At4g26790 (GDSL esterase/lipase At4g26790) in Arabidopsis thaliana

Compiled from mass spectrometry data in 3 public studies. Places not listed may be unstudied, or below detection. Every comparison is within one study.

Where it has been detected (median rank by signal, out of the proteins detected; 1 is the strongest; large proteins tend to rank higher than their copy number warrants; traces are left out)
* seed	no. 3400 of 7800 (1 study)

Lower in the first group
* ciaf1-1 mutant vs wild type Col-0 [leaves of mature rosette of Arabidopsis thaliana]: 1.3-fold (n=2)
* Cvi-0 vs Col-0, imbibed seeds, polysomal fraction [seeds of Arabidopsis thaliana accession Cvi-0 vs seeds of Arabidopsis thaliana accession Col-0]: 6.2-fold (n=3)